Arabidopsis thaliana GTS1 WD repeat-containing protein GTS1

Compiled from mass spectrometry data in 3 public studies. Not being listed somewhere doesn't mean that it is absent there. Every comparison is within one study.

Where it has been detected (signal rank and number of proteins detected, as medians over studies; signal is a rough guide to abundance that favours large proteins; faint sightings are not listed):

seedling: no. 3700 of 5800 (1 study)

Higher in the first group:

150 mM NaCl for 2 days vs untreated, in Col-0 — seedlings of Arabidopsis thaliana Col-0 — 3.5× (n=3)

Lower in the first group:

carbon starvation vs control with carbon, in atg7 knockout — Arabidopsis thaliana plants — 1.8× (n=4)